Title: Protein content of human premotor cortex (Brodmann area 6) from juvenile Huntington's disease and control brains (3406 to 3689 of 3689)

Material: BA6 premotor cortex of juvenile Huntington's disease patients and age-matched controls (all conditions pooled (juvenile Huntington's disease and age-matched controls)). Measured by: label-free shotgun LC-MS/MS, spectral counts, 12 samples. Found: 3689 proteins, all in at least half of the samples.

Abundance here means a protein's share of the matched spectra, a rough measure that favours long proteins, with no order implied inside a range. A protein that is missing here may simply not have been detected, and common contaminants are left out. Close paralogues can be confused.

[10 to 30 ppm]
Mth938 domain-containing protein (AAMDC) [Q9H7C9]; Adenylate cyclase type 5 (ADCY5) [O95622]; Adhesion G protein-coupled receptor B1 (ADGRB1) [O14514]; A-kinase anchor protein 1, mitochondrial (AKAP1) [Q92667]; Aldo-keto reductase family 7 member A3 (AKR7A3) [O95154]; Delta-1-pyrroline-5-carboxylate synthase (ALDH18A1) [P54886]; Alkaline phosphatase, tissue-nonspecific isozyme (ALPL) [P05186]; Ankyrin repeat domain-containing protein 29 (ANKRD29) [Q8N6D5]; Amyloid beta precursor like protein 2 (APLP2) [Q06481]; Rho guanine nucleotide exchange factor 6 (ARHGEF6) [Q15052]; Beta-arrestin-2 (ARRB2) [P32121]; Arginyl-tRNA--protein transferase 1 (ATE1) [O95260]; Calcium-transporting ATPase (ATP2C1) [B4E2Q0]; Gamma-butyrobetaine dioxygenase (BBOX1) [O75936]; BLOC-1-related complex subunit 6 (BORCS6) [Q96GS4]; Butyrophilin subfamily 3 member A3 (BTN3A3) [O00478]; Complement C1q subcomponent subunit B (C1QB) [P02746]; Small membrane A-kinase anchor protein (C2orf88) [Q9BSF0]; Carbonic anhydrase-related protein 10 (CA10) [Q9NS85]; Carbonic anhydrase 14 (CA14) [Q9ULX7].
Caveolae-associated protein 3 (CAVIN3) [Q969G5]; Chromobox protein homolog 5 (CBX5) [P45973]; Mitochondrial potassium channel (CCDC51) [Q96ER9]; Ceramide synthase 2 (CERS2) [Q96G23]; Rab proteins geranylgeranyltransferase component A 2 (CHML) [P26374]; H(+)/Cl(-) exchange transporter 3 (CLCN3) [P51790]; H(+)/Cl(-) exchange transporter 6 (CLCN6) [P51797]; Contactin-2 (CNTN2) [Q02246]; Cytochrome c oxidase assembly factor 7 (COA7) [Q96BR5]; COMM domain-containing protein 10 (COMMD10) [Q9Y6G5]; Protein CREG1 (CREG1) [O75629]; Cystathionine gamma-lyase (CTH) [P32929]; Catenin delta-2 (CTNND2) [Q9UQB3]; Cathepsin Z (CTSZ) [Q9UBR2]; Dephospho-CoA kinase domain-containing protein (DCAKD) [Q8WVC6]; Phospholipase DDHD1 (DDHD1) [Q8NEL9]; Protein diaphanous homolog 2 (DIAPH2) [O60879]; H/ACA ribonucleoprotein complex subunit DKC1 (DKC1) [O60832]; Dystrophin (DMD) [P11532]; DnaJ homolog subfamily C member 8 (DNAJC8) [O75937].
Dedicator of cytokinesis protein 10 (DOCK10) [Q96BY6]; Deoxyhypusine hydroxylase (DOHH) [Q9BU89]; 3-beta-hydroxysteroid-Delta(8),Delta(7)-isomerase (EBP) [Q15125]; Egl nine homolog 1 (EGLN1) [Q9GZT9]; Translation initiation factor eIF2B subunit epsilon (EIF2B5) [Q13144]; Echinoderm microtubule-associated protein-like 1 (EML1) [O00423]; Band 4.1-like protein 4B (EPB41L4B) [Q9H329]; Ferry endosomal RAB5 effector complex subunit 3 (FERRY3) [Q9NQ89]; Fasciculation and elongation protein zeta-1 (FEZ1) [Q99689]; Peptidyl-prolyl cis-trans isomerase FKBP1B (FKBP1B) [P68106]; Leucine-rich repeat transmembrane protein FLRT2 (FLRT2) [O43155]; Fibronectin type-III domain-containing protein 3A (FNDC3A) [Q9Y2H6]; RNA-binding protein FXR2 (FXR2) [P51116]; Gamma-aminobutyric acid receptor subunit alpha-5 (GABRA5) [P31644]; Golgi-specific brefeldin A-resistance guanine nucleotide exchange factor 1 (GBF1) [Q92538]; Histone deacetylase 2 (HDAC2) [Q92769]; HEAT repeat-containing protein 5B (HEATR5B) [Q9P2D3]; Protein Hikeshi (HIKESHI) [Q53FT3]; Histidine-rich glycoprotein (HRG) [P04196]; Heat shock protein beta-6 (HSPB6) [O14558].
5-hydroxytryptamine receptor 2A (HTR2A) [P28223]; Serine protease HTRA1 (HTRA1) [Q92743]; Immunoglobulin superfamily member 1 (IGSF1) [Q8N6C5]; Integrin beta-8 (ITGB8) [P26012]; Inositol 1,4,5-trisphosphate-gated calcium channel ITPR2 (ITPR2) [Q14571]; E3 ubiquitin-protein ligase KCMF1 (KCMF1) [Q9P0J7]; Kv channel-interacting protein 4 (KCNIP4) [Q6PIL6]; Uncharacterized protein KIAA1671 (KIAA1671) [A0A1B0GVJ7]; Kinase non-catalytic C-lobe domain-containing protein 1 (KNDC1) [Q76NI1]; Laminin subunit alpha-4 (LAMA4) [Q16363]; LIM domain kinase 1 (LIMK1) [P53667]; Leucyl-cystinyl aminopeptidase (LNPEP) [Q9UIQ6]; Volume-regulated anion channel subunit LRRC8D (LRRC8D) [Q7L1W4]; U6 snRNA-associated Sm-like protein LSm6 (LSM6) [P62312]; Cation-dependent mannose-6-phosphate receptor (M6PR) [P20645]; Microtubule-actin cross-linking factor 1, isoforms 1/2/3/5 (MACF1) [H3BQK9]; Myelin and lymphocyte protein (MAL) [P21145]; Mitogen-activated protein kinase kinase kinase 5 (MAP3K5) [Q99683]; Mitoguardin 1 (MIGA1) [Q8NAN2]; Muscular LMNA-interacting protein (MLIP) [E9PCK9].
Methylmalonic aciduria type A protein, mitochondrial (MMAA) [Q8IVH4]; Large ribosomal subunit protein uL11m (MRPL11) [Q9Y3B7]; Large ribosomal subunit protein mL44 (MRPL44) [Q9H9J2]; Small ribosomal subunit protein uS17m (MRPS17) [Q9Y2R5]; Monofunctional C1-tetrahydrofolate synthase, mitochondrial (MTHFD1L) [Q6UB35]; Phosphatidylinositol-3-phosphate phosphatase MTMR7 (MTMR7) [Q9Y216]; Alpha-N-acetylgalactosaminidase (NAGA) [P17050]; Nicotinate phosphoribosyltransferase (NAPRT) [Q6XQN6]; Arginine-hydroxylase NDUFAF5, mitochondrial (NDUFAF5) [Q5TEU4]; Ninein (NIN) [Q8N4C6]; Neural proliferation differentiation and control protein 1 (NPDC1) [Q9NQX5]; Pro-neuropeptide Y (NPY) [P01303]; Nucleobindin-2 (NUCB2) [P80303]; Oligophrenin-1 (OPHN1) [O60890]; 3-oxoacyl-[acyl-carrier-protein] synthase, mitochondrial (OXSM) [Q9NWU1]; Pantothenate kinase 2, mitochondrial (PANK2) [Q9BZ23]; Purkinje cell protein 4-like protein 1 (PCP4L1) [A6NKN8]; [Pyruvate dehydrogenase (acetyl-transferring)] kinase isozyme 1, mitochondrial (PDK1) [Q15118]; 85/88 kDa calcium-independent phospholipase A2 (PLA2G6) [O60733]; Phospholipase D1 (PLD1) [Q13393].
Pleckstrin homology domain-containing family A member 5 (PLEKHA5) [Q9HAU0]; Pinin (PNN) [Q9H307]; Protein O-linked-mannose beta-1,4-N-acetylglucosaminyltransferase 2 (POMGNT2) [Q8NAT1]; Protein phosphatase 1 regulatory subunit 12C (PPP1R12C) [Q9BZL4]; Protein phosphatase 1 regulatory subunit 1A (PPP1R1A) [Q13522]; 5'-AMP-activated protein kinase catalytic subunit alpha-2 (PRKAA2) [P54646]; Protein kinase C iota type (PRKCI) [P41743]; Pre-mRNA-processing factor 40 homolog A (PRPF40A) [O75400]; Protein PRRC2A (PRRC2A) [P48634]; Ras-related protein Rab-30 (RAB30) [Q15771]; Ras GTPase-activating protein 2 (RASA2) [Q15283]; RNA-binding protein 25 (RBM25) [P49756]; Calcipressin-2 (RCAN2) [Q14206]; Regulator of G-protein signaling 12 (RGS12) [O14924]; Regulator of microtubule dynamics protein 1 (RMDN1) [Q96DB5]; Regulation of nuclear pre-mRNA domain-containing protein 1A (RPRD1A) [Q96P16]; Small ribosomal subunit protein uS14 (RPS29) [P62273]; RUN domain-containing protein 3A (RUNDC3A) [Q59EK9]; Sphingosine 1-phosphate receptor 5 (S1PR5) [Q9H228]; Syndecan-3 (SDC3) [O75056].
Succinate dehydrogenase [ubiquinone] cytochrome b small subunit, mitochondrial (SDHD) [O14521]; Protein transport protein Sec24A (SEC24A) [O95486]; Actin-histidine N-methyltransferase (SETD3) [Q86TU7]; Sideroflexin-4 (SFXN4) [Q6P4A7]; SH3 and PX domain-containing protein 2A (SH3PXD2A) [Q5TCZ1]; Sarcolemmal membrane-associated protein (SLMAP) [Q14BN4]; SAFB-like transcription modulator (SLTM) [Q9NWH9]; SWI/SNF-related matrix-associated actin-dependent regulator of chromatin subfamily A member 5 (SMARCA5) [O60264]; Structural maintenance of chromosomes protein 1A (SMC1A) [Q14683]; Protein-lysine N-trimethyltransferase SMYD5 (SMYD5) [Q6GMV2]; Spondin-1 (SPON1) [Q9HCB6]; Serine/arginine-rich splicing factor 11 (SRSF11) [Q05519]; FACT complex subunit SSRP1 (SSRP1) [Q08945]; Signal transducer and activator of transcription 6 (STAT6) [P42226]; Stonin-2 (STON2) [Q8WXE9]; Syntaxin-8 (STX8) [Q9UNK0]; Synaptic vesicle glycoprotein 2C (SV2C) [Q496J9]; Synaptogyrin-2 (SYNGR2) [O43760]; Threonine--tRNA ligase 2, cytoplasmic (TARS3) [A2RTX5]; TBC domain-containing protein kinase-like protein (TBCK) [Q8TEA7].
Treacle protein (TCOF1) [Q13428]; Alpha-globin transcription factor CP2 (TFCP2) [Q12800]; Transmembrane emp24 domain-containing protein 5 (TMED5) [Q9Y3A6]; Thioredoxin-related transmembrane protein 2 (TMX2) [Q9Y320]; Tenascin-X (TNXB) [A0A140T902]; Torsin-1A (TOR1A) [O14656]; Tumor protein p53-inducible protein 11 (TP53I11) [E9PIK4]; EKC/KEOPS complex subunit TP53RK (TP53RK) [Q96S44]; SUMO-conjugating enzyme UBC9 (UBE2I) [P63279]; E3 ubiquitin-protein ligase UBR1 (UBR1) [Q8IWV7]; Nucleolar transcription factor 1 (UBTF) [P17480]; Netrin receptor UNC5C (UNC5C) [O95185]; Vacuolar protein sorting-associated protein 8 homolog (VPS8) [Q8N3P4]; Vesicle transport through interaction with t-SNAREs homolog 1A (VTI1A) [Q96AJ9]; von Willebrand factor A domain-containing protein 1 (VWA1) [Q6PCB0]; Protein YIF1B (YIF1B) [Q5BJH7]; Zinc finger ZZ-type and EF-hand domain-containing protein 1 (ZZEF1) [O43149].

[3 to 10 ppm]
Bile salt export pump (ABCB11) [O95342]; ATP-binding cassette sub-family F member 2 (ABCF2) [Q9UG63]; Short-chain specific acyl-CoA dehydrogenase, mitochondrial (ACADS) [P16219]; Pituitary adenylate cyclase-activating polypeptide type I receptor (ADCYAP1R1) [E9PFU5]; Adhesion G protein-coupled receptor A1 (ADGRA1) [Q86SQ6]; Adhesion G protein-coupled receptor B3 (ADGRB3) [O60242]; Arf-GAP with GTPase, ANK repeat and PH domain-containing protein 3 (AGAP3) [H7C4U6]; Armadillo repeat-containing protein 8 (ARMC8) [Q8IUR7]; Beta-1,3-glucosyltransferase (B3GLCT) [Q6Y288]; Bcl-2-like protein 1 (BCL2L1) [Q07817].
BLOC-1-related complex subunit 7 (BORCS7) [Q96B45]; BTB/POZ domain-containing protein 17 (BTBD17) [A6NE02]; Butyrophilin subfamily 2 member A1 (BTN2A1) [Q7KYR7]; Carbonic anhydrase-related protein (CA8) [P35219]; Cysteine--tRNA ligase, cytoplasmic (CARS) [E9PLP0]; Cell division cycle and apoptosis regulator protein 1 (CCAR1) [Q8IX12]; Coiled-coil domain-containing protein 91 (CCDC91) [Q7Z6B0]; Choline dehydrogenase, mitochondrial (CHDH) [Q8NE62]; Probable cytosolic iron-sulfur protein assembly protein CIAO1 (CIAO1) [O76071]; H(+)/Cl(-) exchange transporter 4 (CLCN4) [P51793].
Calsyntenin-3 (CLSTN3) [Q9BQT9]; Contactin-3 (CNTN3) [Q9P232]; Oxygen-dependent coproporphyrinogen-III oxidase, mitochondrial (CPOX) [P36551]; Dolichyl-diphosphooligosaccharide--protein glycosyltransferase subunit DAD1 (DAD1) [P61803]; Dysbindin domain-containing protein 1 (DBNDD1) [Q9H9R9]; Probable ATP-dependent RNA helicase DDX46 (DDX46) [Q7L014]; DENN domain-containing protein 5A (DENND5A) [Q6IQ26]; ATP-dependent RNA helicase DHX29 (DHX29) [Q7Z478]; Disco-interacting protein 2 homolog A (DIP2A) [Q14689]; EH domain-binding protein 1 (EHBP1) [Q8NDI1].
Translation initiation factor eIF2B subunit delta (EIF2B4) [Q9UI10]; ER membrane protein complex subunit 3 (EMC3) [Q9P0I2]; ER membrane protein complex subunit 8 (EMC8) [O43402]; Ectonucleoside triphosphate diphosphohydrolase 3 (ENTPD3) [O75355]; Erlin-1 (ERLIN1) [O75477]; Prothrombin (F2) [P00734]; Fatty-acid amide hydrolase 1 (FAAH) [O00519]; Constitutive coactivator of PPAR-gamma-like protein 2 (FAM120C) [Q9NX05]; F-box only protein 7 (FBXO7) [Q9Y3I1]; Gigaxonin (GAN) [Q9H2C0].
Lysosomal acid glucosylceramidase (GBA1) [P04062]; Gap junction beta-6 protein (GJB6) [O95452]; N-acetylglucosamine-6-sulfatase (GNS) [P15586]; Golgi membrane protein 1 (GOLM1) [Q8NBJ4]; Glypican-6 (GPC6) [Q9Y625]; Holocytochrome c-type synthase (HCCS) [P53701]; Host cell factor 1 (HCFC1) [P51610]; Hematopoietic lineage cell-specific protein (HCLS1) [P14317]; Histone deacetylase 4 (HDAC4) [P56524]; Probable E3 ubiquitin-protein ligase HERC1 (HERC1) [Q15751].
Hypoxia-inducible factor 1-alpha inhibitor (HIF1AN) [Q9NWT6]; Homer protein homolog 2 (HOMER2) [Q9NSB8]; Interferon-induced protein with tetratricopeptide repeats 3 (IFIT3) [O14879]; Intraflagellar transport protein 27 homolog (IFT27) [Q9BW83]; IQ motif and SEC7 domain-containing protein 3 (IQSEC3) [Q9UPP2]; Integrin alpha-1 (ITGA1) [P56199]; A-type voltage-gated potassium channel KCND2 (KCND2) [Q9NZV8]; Importin subunit alpha-1 (KPNA2) [P52292]; LYR motif-containing protein 9 (LYRM9) [A8MSI8]; LysM and putative peptidoglycan-binding domain-containing protein 1 (LYSMD1) [Q96S90].
Leucine zipper putative tumor suppressor 1 (LZTS1) [Q9Y250]; Dual specificity mitogen-activated protein kinase kinase 7 (MAP2K7) [O14733]; Mitochondrial antiviral-signaling protein (MAVS) [Q7Z434]; Methylmalonyl-CoA epimerase, mitochondrial (MCEE) [Q96PE7]; Microsomal glutathione S-transferase 1 (MGST1) [P10620]; MICOS complex subunit MIC10 (MICOS10) [Q5TGZ0]; Calcium uptake protein 1, mitochondrial (MICU1) [Q9BPX6]; MAGUK p55 subfamily member 7 (MPP7) [Q5T2T1]; Large ribosomal subunit protein uL24m (MRPL24) [Q96A35]; Large ribosomal subunit protein mL46 (MRPL46) [Q9H2W6].
Small ribosomal subunit protein bS6m (MRPS6) [P82932]; Myosin regulatory light polypeptide 9 (MYL9) [P24844]; Serine/threonine-protein kinase Nek7 (NEK7) [Q8TDX7]; Nitric oxide synthase 1 (NOS1) [P29475]; RNA cytosine C(5)-methyltransferase NSUN2 (NSUN2) [Q08J23]; Diphosphoinositol polyphosphate phosphohydrolase 3-alpha (NUDT10) [Q8NFP7]; Noelin-3 (OLFM3) [Q96PB7]; Oxysterol-binding protein-related protein 6 (OSBPL6) [Q9BZF3]; Esterase OVCA2 (OVCA2) [Q8WZ82]; Protocadherin-10 (PCDH10) [Q9P2E7].
Peflin (PEF1) [Q9UBV8]; Phosphatidylinositol 4-phosphate 5-kinase type-1 alpha (PIP5K1A) [Q99755]; Pancreatic progenitor cell differentiation and proliferation factor (PPDPF) [Q9H3Y8]; Protein phosphatase 1 regulatory inhibitor subunit 16B (PPP1R16B) [Q96T49]; Serine/threonine-protein phosphatase 4 catalytic subunit (PPP4C) [P60510]; 5'-AMP-activated protein kinase subunit gamma-2 (PRKAG2) [Q9UGJ0]; Phosphoserine phosphatase (PSPH) [P78330]; Prenylated Rab acceptor protein 1 (RABAC1) [Q9UI14]; Rab5 GDP/GTP exchange factor (RABGEF1) [Q9UJ41]; Rab-like protein 3 (RABL3) [Q5HYI8].
Repulsive guidance molecule A (RGMA) [Q96B86]; E3 ubiquitin-protein ligase RNF123 (RNF123) [Q5XPI4]; Reticulon-4 receptor (RTN4R) [Q9BZR6]; Secretory carrier-associated membrane protein 2 (SCAMP2) [O15127]; Nucleoporin SEH1 (SEH1L) [Q96EE3]; Selenoprotein F (SELENOF) [O60613]; Alpha-2-antiplasmin (SERPINF2) [P08697]; Seizure 6-like protein (SEZ6L) [Q9BYH1]; NAD-dependent protein deacetylase sirtuin-3, mitochondrial (SIRT3) [Q9NTG7]; High affinity cationic amino acid transporter 1 (SLC7A1) [P30825].
WD40 repeat-containing protein SMU1 (SMU1) [Q2TAY7]; U5 small nuclear ribonucleoprotein 40 kDa protein (SNRNP40) [Q96DI7]; Vinexin (SORBS3) [O60504]; Signal peptidase complex subunit 2 (SPCS2) [Q15005]; StAR-related lipid transfer protein 7, mitochondrial (STARD7) [Q9NQZ5]; STE20-related kinase adapter protein alpha (STRADA) [Q7RTN6]; Steryl-sulfatase (STS) [P08842]; Dolichyl-diphosphooligosaccharide--protein glycosyltransferase subunit STT3A (STT3A) [P46977]; Deoxyribonuclease TATDN1 (TATDN1) [Q6P1N9]; Transcription elongation factor A protein 1 (TCEA1) [P23193].
Ribosome quality control complex subunit TCF25 (TCF25) [Q9BQ70]; Transforming growth factor-beta receptor-associated protein 1 (TGFBRAP1) [Q8WUH2]; Trimeric intracellular cation channel type A (TMEM38A) [Q9H6F2]; Tropomodulin-3 (TMOD3) [Q9NYL9]; Mitochondrial import receptor subunit TOM40B (TOMM40L) [Q969M1]; Mitochondrial import receptor subunit TOM5 homolog (TOMM5) [Q8N4H5]; Tetraspanin-15 (TSPAN15) [O95858]; Tubulin--tyrosine ligase (TTL) [Q8NG68]; Ubiquitin-conjugating enzyme E2 G1 (UBE2G1) [P62253]; Ubiquitin-protein ligase E3A (UBE3A) [Q05086].
Ubiquitin-like protein 3 (UBL3) [O95164]; E3 ubiquitin-protein ligase UBR3 (UBR3) [Q6ZT12]; Vacuolar protein sorting-associated protein 37C (VPS37C) [A5D8V6]; WD repeat domain phosphoinositide-interacting protein 4 (WDR45) [Q9Y484]; WD repeat domain phosphoinositide-interacting protein 3 (WDR45B) [Q5MNZ6]; Protein YIPF5 (YIPF5) [Q969M3]; Zinc finger CCCH domain-containing protein 15 (ZC3H15) [Q8WU90].